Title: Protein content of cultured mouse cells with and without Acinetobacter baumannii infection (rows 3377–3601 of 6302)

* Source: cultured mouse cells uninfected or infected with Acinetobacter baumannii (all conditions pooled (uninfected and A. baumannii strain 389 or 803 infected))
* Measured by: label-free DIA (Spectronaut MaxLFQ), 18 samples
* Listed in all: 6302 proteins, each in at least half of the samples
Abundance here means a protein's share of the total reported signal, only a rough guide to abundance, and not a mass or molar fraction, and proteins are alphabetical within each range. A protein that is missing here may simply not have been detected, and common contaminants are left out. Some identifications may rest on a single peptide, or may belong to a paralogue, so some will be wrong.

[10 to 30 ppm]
Abca1; Abhd16a; Abi3; Acbd6; Adap1; Ago1; Ahcyl1; Alg2; Ankrd44; Ano6; Arfgef2; Arhgap22; Arhgef10l; Asf1b.
Atad2; Atp6v0a2; Babam1; Bag5; Bckdhb; Bckdk; Bcl7c; Bet1; Bid; Bmp2k; Bnip1; Bnip2; Brcc3; C1qb.
Carnmt1; Ccdc50; Ccdc51; Ccnd1; Cd5; Cd9; Cdc123; Cert1; Cetn3; Chd8; Chmp6; Chtop; Clic6/Clic5; Clptm1l.
Cnot7; Cnot9; Cnp; Commd9; Crybg1; Csnk1d; Dars2; Dctn6; Ddx10; Dgcr8; Dok1; Dst; Dtd1; Dynlt1.
Ell; Elovl5; Eml4; Epn1; Exoc8; Exosc3; Ezh2; Fbxo4; Fcho2; Fem1b; Fer; Fhip2a; Flad1; Fmr1.
Gabarapl2; Galns; Gbe1; Gnl3l; Golph3l; Gsk3a; Gstk1; Gstp1; Guk1; H6pd; Hdhd2; Hdhd5; Heatr6; Hectd1.
Hectd3; Hgh1; Hgs; Hmgn2; Hook3; Htt; Ifi44l; Igtp; Ints7; Ireb2; Isg15; Isg20l2; Itpr3; Jak1.
Kif2c; Klhl22; Lamc1; Lipe; Lman2l; Lrch1; Lsm1; Lsm2; Lzic; Madd; Map4k1; Mark2; Mbd2; Mccc1.
Mcu; Mettl1; Mfsd1; Mknk1; Mrpl18; Mrpl21; Mrpl3; Mrps2; Mta1; Mterf3; Mtnd1; Nagpa; Ndufaf2; Nipbl.
Nol9; Nop10; Nudt16l1; Nudt2; Numb; Osbpl11; Pacs1; Pak1ip1; Parg; Parp12; Pclaf; Pcm1; Pdlim4; Phf10.
Phkb; Pip4k2a; Pip4k2b; Pkn2; Poglut1; Pold3; Polr1g; Polr2l; Polr3f; Ppil2; Ppp1r2; Ppp2r2d; Ppp4r2; Prkra.
Prmt3; Prxl2a; Psmg2; Ptprj; Pum2; Pus1; Pus7; Rab24; Rabep2; Rad51ap1; Rasa4; Rbbp5; Rbm10; Rbm34.
Rer1; Retsat; Rgs19; Rhot2; Rmdn1; Rnf126; Rrp8; Samd9l; Sap30bp; Scd2; Sdhd; Sel1l; Selenot; Sephs2.
Sirt2; Slc16a1; Slc25a20; Slc27a4; Slirp; Smg8; Smg9; Snap29; Snx8; Spp1; Srp19; St3gal1; Stambpl1; Stat5a.
Stim1; Sumo1; Szrd1; Taco1; Tagln3; Tbc1d17; Thoc7; Tia1; Tma16; Tmem87a; Tmf1; Trappc5; Trim14; Trim21.
Tsen2; Ttc27; Ttc9c; Tubgcp2; Txndc9; Ube2r2; Ubr2; Ubr5; Uck1; Usp25; Vamp7; Wdfy1; Xpo4; Zfr.
Zmiz1.